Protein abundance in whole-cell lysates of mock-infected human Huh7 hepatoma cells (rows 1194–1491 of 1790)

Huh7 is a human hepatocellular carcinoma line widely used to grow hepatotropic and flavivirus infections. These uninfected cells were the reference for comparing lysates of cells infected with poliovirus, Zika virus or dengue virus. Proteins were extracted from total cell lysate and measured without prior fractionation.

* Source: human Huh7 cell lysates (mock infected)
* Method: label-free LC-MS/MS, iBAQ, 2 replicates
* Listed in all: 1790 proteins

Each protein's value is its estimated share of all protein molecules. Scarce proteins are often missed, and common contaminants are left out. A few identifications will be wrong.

* RAB5A Ras-related protein Rab-5A | 37 ppm
* FKBP8 Peptidyl-prolyl cis-trans isomerase FKBP8 | 37 ppm
* FKBP10 Peptidyl-prolyl cis-trans isomerase FKBP10 | 37 ppm
* AKR7A2 Aflatoxin B1 aldehyde reductase member 2 | 37 ppm
* BZW2 eIF5-mimic protein 1 | 37 ppm
* DNAJC7 DnaJ homolog subfamily C member 7 | 36 ppm
* BCAP31 B-cell receptor-associated protein 31 | 36 ppm
* EPB41L2 Band 4.1-like protein 2 | 36 ppm
* PSMD12 26S proteasome non-ATPase regulatory subunit 12 | 36 ppm
* CHAT/NDUFS1 Choline O-acetyltransferase | 36 ppm
* CTCF Transcriptional repressor CTCF | 36 ppm
* LSM7 U6 snRNA-associated Sm-like protein LSm7 | 36 ppm
* HIC2 Hypermethylated in cancer 2 protein | 36 ppm
* NEU1 Sialidase-1 | 36 ppm
* SUMF2 Inactive C-alpha-formylglycine-generating enzyme 2 | 36 ppm
* SLC39A7 Zinc transporter SLC39A7 | 36 ppm
* PRRC1 Protein PRRC1 | 35 ppm
* HNMT Histamine N-methyltransferase | 35 ppm
* DNAJC3 DnaJ homolog subfamily C member 3 | 35 ppm
* GDI1 Rab GDP dissociation inhibitor alpha | 35 ppm
* DNAJC9 DnaJ homolog subfamily C member 9 | 35 ppm
* PAPSS2 Bifunctional 3'-phosphoadenosine 5'-phosphosulfate synthase 2 | 35 ppm
* MTDH Protein LYRIC | 35 ppm
* ATL2 Atlastin-2 | 35 ppm
* UMPS/PDHB Uridine 5'-monophosphate synthase | 34 ppm
* NECTIN2 Nectin-2 | 34 ppm
* CXADR Coxsackievirus and adenovirus receptor | 34 ppm
* UBA2 SUMO-activating enzyme subunit 2 | 34 ppm
* PYM1 Partner of Y14 and mago | 34 ppm
* ADAM9 Disintegrin and metalloproteinase domain-containing protein 9 | 34 ppm
* PPP1CB Serine/threonine-protein phosphatase PP1-beta catalytic subunit | 34 ppm
* NANS N-acetylneuraminate-9-phosphate synthase | 34 ppm
* LMNB2 Lamin-B2 | 34 ppm
* ICAM1 Intercellular adhesion molecule 1 | 34 ppm
* EIF2A Eukaryotic translation initiation factor 2A | 33 ppm
* PPP1R12A Protein phosphatase 1 regulatory subunit 12A | 33 ppm
* BIN1 Myc box-dependent-interacting protein 1 | 33 ppm
* LARP4 La-related protein 4 | 33 ppm
* PRXL2A Peroxiredoxin-like 2A | 33 ppm
* IMPA1 Inositol monophosphatase 1 | 33 ppm
* ZC3H15 Zinc finger CCCH domain-containing protein 15 | 33 ppm
* PDLIM7 PDZ and LIM domain protein 7 | 33 ppm
* SAE1 SUMO-activating enzyme subunit 1 | 32 ppm
* ISCU/RBSN Iron-sulfur cluster assembly enzyme ISCU | 32 ppm
* PYCR2 Pyrroline-5-carboxylate reductase 2 | 32 ppm
* GTPBP4 GTP-binding protein 4 | 32 ppm
* EMC1 ER membrane protein complex subunit 1 | 32 ppm
* NOP16 Nucleolar protein 16 | 32 ppm
* SEC31A Protein transport protein Sec31A | 32 ppm
* VCAN Versican core protein | 32 ppm
* AP1G1 AP-1 complex subunit gamma-1 | 32 ppm
* AKR1B1 Aldo-keto reductase family 1 member B1 | 32 ppm
* CHERP Calcium homeostasis endoplasmic reticulum protein | 32 ppm
* SMIM20 Small integral membrane protein 20 | 32 ppm
* SLC25A24 Mitochondrial adenyl nucleotide antiporter SLC25A24 | 31 ppm
* SLC16A1 Monocarboxylate transporter 1 | 31 ppm
* GTF3A Transcription factor IIIA | 31 ppm
* NUCB2 Nucleobindin-2 | 31 ppm
* COL4A2 Collagen alpha-2(IV) chain | 31 ppm
* RFC4 Replication factor C subunit 4 | 31 ppm
* USO1 General vesicular transport factor p115 | 31 ppm
* HDHD5 Haloacid dehalogenase-like hydrolase domain-containing 5 | 31 ppm
* TERF2IP Telomeric repeat-binding factor 2-interacting protein 1 | 31 ppm
* H1-1 Histone H1.1 | 31 ppm
* NDRG2 Protein NDRG2 | 31 ppm
* PRPF40A Pre-mRNA-processing factor 40 homolog A | 31 ppm
* PEPD Xaa-Pro dipeptidase | 31 ppm
* TST Thiosulfate sulfurtransferase | 31 ppm
* RAB35 Ras-related protein Rab-35 | 30 ppm
* WDR74 WD repeat-containing protein 74 | 30 ppm
* CLPTM1 Putative lipid scramblase CLPTM1 | 30 ppm
* RAB4A Ras-related protein Rab-4A | 30 ppm
* QDPR Dihydropteridine reductase | 30 ppm
* PWP1 Periodic tryptophan protein 1 homolog | 30 ppm
* RAB3B Ras-related protein Rab-3B | 30 ppm
* RSU1 Ras suppressor protein 1 | 30 ppm
* NLE1 Notchless protein homolog 1 | 29 ppm
* SMCHD1 Structural maintenance of chromosomes flexible hinge domain-containing protein 1 | 29 ppm
* ETF1 Eukaryotic peptide chain release factor subunit 1 | 29 ppm
* LIMA1 LIM domain and actin-binding protein 1 | 29 ppm
* CLINT1 Clathrin interactor 1 | 29 ppm
* LNPK Endoplasmic reticulum junction formation protein lunapark | 29 ppm
* AP1B1 AP-1 complex subunit beta-1 | 29 ppm
* NMT1 Glycylpeptide N-tetradecanoyltransferase 1 | 29 ppm
* GPC4 Glypican-4 | 29 ppm
* ARPC3 Actin-related protein 2/3 complex subunit 3 | 29 ppm
* ARL8B/ARL8A ADP-ribosylation factor-like protein 8B | 29 ppm
* HEXB Beta-hexosaminidase subunit beta | 29 ppm
* DDX23 Probable ATP-dependent RNA helicase DDX23 | 29 ppm
* PFDN5 Prefoldin subunit 5 | 29 ppm
* NPTN Neuroplastin | 29 ppm
* FDPS Farnesyl pyrophosphate synthase | 28 ppm
* TMEM14B/ABHD10 Transmembrane protein 14B | 28 ppm
* LYPLA2 Acyl-protein thioesterase 2 | 28 ppm
* FXR2 RNA-binding protein FXR2 | 28 ppm
* GNAI1 Guanine nucleotide-binding protein G(i) subunit alpha-1 | 28 ppm
* DDX54 ATP-dependent RNA helicase DDX54 | 28 ppm
* MAP2K1/MAP2K2 Dual specificity mitogen-activated protein kinase kinase 1 | 28 ppm
* POFUT1 GDP-fucose protein O-fucosyltransferase 1 | 27 ppm
* TMX1 Thioredoxin-related transmembrane protein 1 | 27 ppm
* SUCLG2 Succinate--CoA ligase [GDP-forming] subunit beta, mitochondrial | 27 ppm
* SCAMP1 Secretory carrier-associated membrane protein 1 | 27 ppm
* UBE2M NEDD8-conjugating enzyme Ubc12 | 27 ppm
* BAX Apoptosis regulator BAX | 27 ppm
* ETV4/GPD2 ETS translocation variant 4 | 27 ppm
* EMD Emerin | 27 ppm
* CLIC4 Chloride intracellular channel protein 4 | 27 ppm
* EDC4 Enhancer of mRNA-decapping protein 4 | 27 ppm
* FAM151A Protein FAM151A | 27 ppm
* PPP1R7 Protein phosphatase 1 regulatory subunit 7 | 27 ppm
* GATA3 Trans-acting T-cell-specific transcription factor GATA-3 | 27 ppm
* RBM25 RNA-binding protein 25 | 27 ppm
* PCNP PEST proteolytic signal-containing nuclear protein | 26 ppm
* U2SURP U2 snRNP-associated SURP motif-containing protein | 26 ppm
* DLG1 Disks large homolog 1 | 26 ppm
* ABCF1 ATP-binding cassette sub-family F member 1 | 26 ppm
* MTAP S-methyl-5'-thioadenosine phosphorylase | 26 ppm
* ATP6V0D1 V-type proton ATPase subunit d 1 | 26 ppm
* GNAI2 Guanine nucleotide-binding protein G(i) subunit alpha-2 | 26 ppm
* SPON1/MCCC2 Spondin-1 | 26 ppm
* CLEC3B Tetranectin | 26 ppm
* PSMD8 26S proteasome non-ATPase regulatory subunit 8 | 26 ppm
* CAMK2D Calcium/calmodulin-dependent protein kinase type II subunit delta | 26 ppm
* AFG3L2 Mitochondrial inner membrane m-AAA protease component AFG3L2 | 25 ppm
* SRP68 Signal recognition particle subunit SRP68 | 25 ppm
* GIGYF2 GRB10-interacting GYF protein 2 | 25 ppm
* MAK16 Protein MAK16 homolog | 25 ppm
* IPO4 Importin-4 | 25 ppm
* TRMT61A tRNA (adenine(58)-N(1))-methyltransferase catalytic subunit TRMT61A | 25 ppm
* PKHD1 Fibrocystin | 25 ppm
* PPIG Peptidyl-prolyl cis-trans isomerase G | 25 ppm
* FAM162A Protein FAM162A | 24 ppm
* ABHD3 Phospholipase ABHD3 | 24 ppm
* NSF Vesicle-fusing ATPase | 24 ppm
* STRBP Spermatid perinuclear RNA-binding protein | 24 ppm
* KIF5B Kinesin-1 heavy chain | 24 ppm
* RANBP2 E3 SUMO-protein ligase RanBP2 | 23 ppm
* EHD1 EH domain-containing protein 1 | 23 ppm
* ARF5 ADP-ribosylation factor 5 | 23 ppm
* PLRG1 Pleiotropic regulator 1 | 23 ppm
* OSBP Oxysterol-binding protein 1 | 23 ppm
* PTPN1 Tyrosine-protein phosphatase non-receptor type 1 | 23 ppm
* ERLEC1 Endoplasmic reticulum lectin 1 | 23 ppm
* BAG6 Large proline-rich protein BAG6 | 23 ppm
* SGPL1 Sphingosine-1-phosphate lyase 1 | 23 ppm
* TMEM120A/NAA15 Transmembrane protein 120A | 23 ppm
* G3BP2 Ras GTPase-activating protein-binding protein 2 | 22 ppm
* REEP6/PGAM5 Receptor expression-enhancing protein 6 | 22 ppm
* ELMOD2 ELMO domain-containing protein 2 | 22 ppm
* PLA2G12B Group XIIB secretory phospholipase A2-like protein | 22 ppm
* PPT2 Lysosomal thioesterase PPT2 | 22 ppm
* KDM2A Lysine-specific demethylase 2A | 22 ppm
* METAP2 Methionine aminopeptidase 2 | 22 ppm
* PIGT GPI-anchor transamidase component PIGT | 22 ppm
* RBM28 RNA-binding protein 28 | 22 ppm
* NAT10 RNA cytidine acetyltransferase | 22 ppm
* PGM1 Phosphoglucomutase-1 | 21 ppm
* SEC24C Protein transport protein Sec24C | 21 ppm
* CAPN1 Calpain-1 catalytic subunit | 21 ppm
* TPP1 Tripeptidyl-peptidase 1 | 21 ppm
* C3orf22/MRPL50 Uncharacterized protein C3orf22 | 21 ppm
* NAMPT Nicotinamide phosphoribosyltransferase | 21 ppm
* HEBP1 Heme-binding protein 1 | 21 ppm
* HS2ST1 Heparan sulfate 2-O-sulfotransferase 1 | 21 ppm
* CIRBP Cold-inducible RNA-binding protein | 21 ppm
* GSS Glutathione synthetase | 21 ppm
* TUBB4A Tubulin beta-4A chain | 21 ppm
* CRKL Crk-like protein | 21 ppm
* MTA2 Metastasis-associated protein MTA2 | 21 ppm
* ARSL Arylsulfatase L | 21 ppm
* RRP1B Ribosomal RNA processing protein 1 homolog B | 21 ppm
* EIF4E/EIF4E1B Eukaryotic translation initiation factor 4E | 21 ppm
* SRPX Sushi repeat-containing protein SRPX | 20 ppm
* BCLAF1 Bcl-2-associated transcription factor 1 | 20 ppm
* VAPB Vesicle-associated membrane protein-associated protein B/C | 20 ppm
* TBL2 Transducin beta-like protein 2 | 20 ppm
* ASGR2 Asialoglycoprotein receptor 2 | 20 ppm
* PRPF6 Pre-mRNA-processing factor 6 | 20 ppm
* HOXA4/TFAM Homeobox protein Hox-A4 | 20 ppm
* TPX2 Targeting protein for Xklp2 | 20 ppm
* MVD Diphosphomevalonate decarboxylase | 20 ppm
* DNAJC10 DnaJ homolog subfamily C member 10 | 20 ppm
* NCLN BOS complex subunit NCLN | 20 ppm
* GAK Cyclin-G-associated kinase | 20 ppm
* YTHDF3/YTHDF1 YTH domain-containing family protein 3 | 20 ppm
* PNN Pinin | 19 ppm
* GPS1 COP9 signalosome complex subunit 1 | 19 ppm
* CA2 Carbonic anhydrase 2 | 19 ppm
* SERPINB1 Leukocyte elastase inhibitor | 19 ppm
* SREBF1/DLST Sterol regulatory element-binding protein 1 | 19 ppm
* PRC1 Protein regulator of cytokinesis 1 | 19 ppm
* NDUFA10/NDUFC2 NADH dehydrogenase [ubiquinone] 1 alpha subcomplex subunit 10, mitochondrial | 19 ppm
* MRPS27/IP6K1 Small ribosomal subunit protein mS27 | 19 ppm
* FKBP3 Peptidyl-prolyl cis-trans isomerase FKBP3 | 19 ppm
* NUP88 Nuclear pore complex protein Nup88 | 19 ppm
* CPM Carboxypeptidase M | 18 ppm
* PTGES2 Prostaglandin E synthase 2 | 18 ppm
* MGME1 Mitochondrial genome maintenance exonuclease 1 | 18 ppm
* NGDN Neuroguidin | 18 ppm
* EIF2B5 Translation initiation factor eIF2B subunit epsilon | 18 ppm
* SMARCA5 SWI/SNF-related matrix-associated actin-dependent regulator of chromatin subfamily A member 5 | 18 ppm
* RNPEP Aminopeptidase B | 18 ppm
* MXRA8 Matrix remodeling-associated protein 8 | 18 ppm
* ENPP1 Ectonucleotide pyrophosphatase/phosphodiesterase family member 1 | 18 ppm
* CDC5L Cell division cycle 5-like protein | 18 ppm
* KLHL9/LARS1 Kelch-like protein 9 | 18 ppm
* TACC1/TACC2 Transforming acidic coiled-coil-containing protein 1 | 18 ppm
* GMPS GMP synthase [glutamine-hydrolyzing] | 18 ppm
* NUP50 Nuclear pore complex protein Nup50 | 17 ppm
* PCBD1 Pterin-4-alpha-carbinolamine dehydratase | 17 ppm
* BACC1 BPTF-associated chromatin complex component 1 | 17 ppm
* LONP2/BPHL Lon protease homolog 2, peroxisomal | 17 ppm
* PICALM Phosphatidylinositol-binding clathrin assembly protein | 17 ppm
* CAT Catalase | 17 ppm
* UPF1 Regulator of nonsense transcripts 1 | 17 ppm
* RBM42 RNA-binding protein 42 | 17 ppm
* DDX52 Probable ATP-dependent RNA helicase DDX52 | 17 ppm
* DSP Desmoplakin | 17 ppm
* PNPLA8/SARS2 Calcium-independent phospholipase A2-gamma | 16 ppm
* MBD3 Methyl-CpG-binding domain protein 3 | 16 ppm
* PGM2 Phosphopentomutase | 16 ppm
* ITM2B Integral membrane protein 2B | 16 ppm
* ATXN2L Ataxin-2-like protein | 16 ppm
* GEMIN2 Gem-associated protein 2 | 16 ppm
* RSF1 Remodeling and spacing factor 1 | 16 ppm
* ELOB Elongin-B | 16 ppm
* RRP7A Ribosomal RNA-processing protein 7 homolog A | 16 ppm
* ATP6V1E1 V-type proton ATPase subunit E 1 | 16 ppm
* COPS4 COP9 signalosome complex subunit 4 | 16 ppm
* TIAM1 Rho guanine nucleotide exchange factor TIAM1 | 16 ppm
* POLR1G DNA-directed RNA polymerase I subunit RPA34 | 16 ppm
* NUP205 Nuclear pore complex protein Nup205 | 15 ppm
* IRGQ Immunity-related GTPase family Q protein | 15 ppm
* DHX30 ATP-dependent RNA helicase DHX30 | 15 ppm
* DYNC2I2/DNAJA3 Cytoplasmic dynein 2 intermediate chain 2 | 15 ppm
* CRELD2 Protein disulfide isomerase CRELD2 | 15 ppm
* WDR43 WD repeat-containing protein 43 | 15 ppm
* TIMM23/TIMM23B Mitochondrial import inner membrane translocase subunit Tim23 | 15 ppm
* CRB1 Protein crumbs homolog 1 | 15 ppm
* LDLR Low-density lipoprotein receptor | 15 ppm
* MTREX Exosome RNA helicase MTR4 | 15 ppm
* NSUN2 RNA cytosine C(5)-methyltransferase NSUN2 | 15 ppm
* PRCP Lysosomal Pro-X carboxypeptidase | 15 ppm
* GLG1 Golgi apparatus protein 1 | 15 ppm
* FAHD1/MZT2A Oxaloacetate tautomerase FAHD1, mitochondrial | 15 ppm
* NUP133 Nuclear pore complex protein Nup133 | 15 ppm
* DAP3/DAP Small ribosomal subunit protein mS29 | 15 ppm
* ADSL Adenylosuccinate lyase | 15 ppm
* ADAR Double-stranded RNA-specific adenosine deaminase | 14 ppm
* PIGU GPI-anchor transamidase component PIGU | 14 ppm
* SCRN1 Secernin-1 | 14 ppm
* LPCAT3/PLB1 Lysophospholipid acyltransferase 5 | 14 ppm
* TCERG1 Transcription elongation regulator 1 | 14 ppm
* TACC3 Transforming acidic coiled-coil-containing protein 3 | 14 ppm
* EML4 Echinoderm microtubule-associated protein-like 4 | 14 ppm
* SDCBP Syntenin-1 | 14 ppm
* TOM1 Target of Myb1 membrane trafficking protein | 14 ppm
* SRRM1 Serine/arginine repetitive matrix protein 1 | 14 ppm
* SLC7A1 High affinity cationic amino acid transporter 1 | 14 ppm
* TRIO Triple functional domain protein | 14 ppm
* FAM98B Protein FAM98B | 14 ppm
* NOL6 Nucleolar protein 6 | 14 ppm
* CTNNBL1 Beta-catenin-like protein 1 | 14 ppm
* DNAJC11 DnaJ homolog subfamily C member 11 | 14 ppm
* HTATIP2 Protein HTATIP2 | 14 ppm
* WNT8B Protein Wnt-8b | 14 ppm
* CHD4 Chromodomain-helicase-DNA-binding protein 4 | 14 ppm
* ISOC2 Isochorismatase domain-containing protein 2 | 14 ppm
* PXN Paxillin | 14 ppm
* BAG3 BAG family molecular chaperone regulator 3 | 14 ppm
* NUFIP2 FMR1-interacting protein NUFIP2 | 13 ppm
* SLC25A4 ADP/ATP translocase 1 | 13 ppm
* PSMD5 26S proteasome non-ATPase regulatory subunit 5 | 13 ppm
* TCOF1 Treacle protein | 13 ppm
* BCL2L1 Bcl-2-like protein 1 | 13 ppm
* KLHL22 Kelch-like protein 22 | 13 ppm
* PIGK GPI-anchor transamidase | 13 ppm
* NOC2L Nucleolar complex protein 2 homolog | 13 ppm
* RRP9 U3 small nucleolar RNA-interacting protein 2 | 13 ppm
* LRRC1 Leucine-rich repeat-containing protein 1 | 13 ppm
* ALDH9A1 4-trimethylaminobutyraldehyde dehydrogenase | 13 ppm
* PSMD6 26S proteasome non-ATPase regulatory subunit 6 | 13 ppm
* GCN1 Stalled ribosome sensor GCN1 | 13 ppm
* CPVL Probable serine carboxypeptidase CPVL | 13 ppm
* HEXA Beta-hexosaminidase subunit alpha | 13 ppm
* SUV39H1 Histone-lysine N-methyltransferase SUV39H1 | 13 ppm
* ATXN10 Ataxin-10 | 13 ppm
* DDX56 Probable ATP-dependent RNA helicase DDX56 | 13 ppm
* SART3 Spliceosome associated factor 3, U4/U6 recycling protein | 13 ppm
* DNM1L Dynamin-1-like protein | 12 ppm
* LRRFIP1 Leucine-rich repeat flightless-interacting protein 1 | 12 ppm
* COL18A1 Collagen alpha-1(XVIII) chain | 12 ppm
* NOP53 Ribosome biogenesis protein NOP53 | 12 ppm
* DHX36/PPA2 ATP-dependent DNA/RNA helicase DHX36 | 12 ppm
* OAZ1 Ornithine decarboxylase antizyme 1 | 12 ppm
* TMEM255A/PITRM1 Transmembrane protein 255A | 12 ppm
* PIP4K2C Phosphatidylinositol 5-phosphate 4-kinase type-2 gamma | 12 ppm
* DDX27 Probable ATP-dependent RNA helicase DDX27 | 12 ppm